# PPP5C proximity labelling (BioID) in cultured mouse cortical neurons compared with a luciferase-BioID control

PPP5C (protein phosphatase 5) is a serine/threonine phosphatase with tetratricopeptide repeats that bind the Hsp90 chaperone. A PPP5C fusion to a promiscuous biotin ligase was expressed in cultured mouse cortical neurons. Biotinylated nearby proteins were captured with streptavidin and compared by TMT mass spectrometry with captures from a luciferase-biotin ligase control.

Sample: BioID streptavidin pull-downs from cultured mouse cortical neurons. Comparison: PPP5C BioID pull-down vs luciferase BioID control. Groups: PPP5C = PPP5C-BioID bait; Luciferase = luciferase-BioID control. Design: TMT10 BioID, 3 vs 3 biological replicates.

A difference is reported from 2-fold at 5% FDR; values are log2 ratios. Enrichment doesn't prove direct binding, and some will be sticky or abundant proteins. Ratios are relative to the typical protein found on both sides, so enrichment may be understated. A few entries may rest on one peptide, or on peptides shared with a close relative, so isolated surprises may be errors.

Of 1039 proteins tested, 3 were enriched.

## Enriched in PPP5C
gene	protein	log2 ratio	same direction in
Ppp5c	Serine/threonine-protein phosphatase 5	+2.4	3/3
Ruvbl1	RuvB-like 1	+1.6	3/3
Ruvbl2	RuvB-like 2	+1.6	3/3

Apart from the bait, the AAA+ ATPases RuvB-like 1 and RuvB-like 2 stand out. These two proteins form a hexameric complex that works with Hsp90 cochaperones in assembling other protein complexes.